# Gallus gallus NPTN Uncharacterized protein

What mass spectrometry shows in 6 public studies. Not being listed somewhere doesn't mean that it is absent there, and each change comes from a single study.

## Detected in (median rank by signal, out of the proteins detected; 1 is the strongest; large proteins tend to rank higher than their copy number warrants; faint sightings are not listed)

- brain [no. 630 of 6300 (1 study)]
- bursa of Fabricius (Gallus gallus with Reticuloendotheliosis virus) [no. 1500 of 5600 (1 study)]
- chondrogenic micromass culture [no. 2800 of 5900 (1 study)]
- midbrain [no. 3100 of 5800 (1 study)]

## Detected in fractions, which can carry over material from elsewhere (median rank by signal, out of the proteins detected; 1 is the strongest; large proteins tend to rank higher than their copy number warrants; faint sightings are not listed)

- pectoralis major muscle, sarcoplasmic reticulum [no. 440 of 1700 (1 study)]

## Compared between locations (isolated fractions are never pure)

- migrasomes (collagen) vs cell body — Gallus gallus embryo cells — 3.1x higher (n=3)
- migrasomes (trypsin) vs cell body — Gallus gallus embryo cells — 3.5x higher (n=2)